DAL2 (Allantoicase) in Saccharomyces cerevisiae

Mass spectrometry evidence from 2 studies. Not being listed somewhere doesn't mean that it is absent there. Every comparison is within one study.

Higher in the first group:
Saccharomyces cerevisiae chemostat cultures at dilution rate 0.2 per hour; nitrogen limitation (C/N 30) vs carbon limitation: 6.7× (n=2)
Saccharomyces cerevisiae chemostat cultures at dilution rate 0.2 per hour; nitrogen limitation (C/N 50) vs carbon limitation: 11× (n=2)
Saccharomyces cerevisiae chemostat cultures at dilution rate 0.2 per hour; nitrogen limitation (C/N 115) vs carbon limitation: 18× (n=2)
whole cells of Saccharomyces cerevisiae strain BY4741; oleate vs glucose as carbon source: quantified only in oleate (n=4)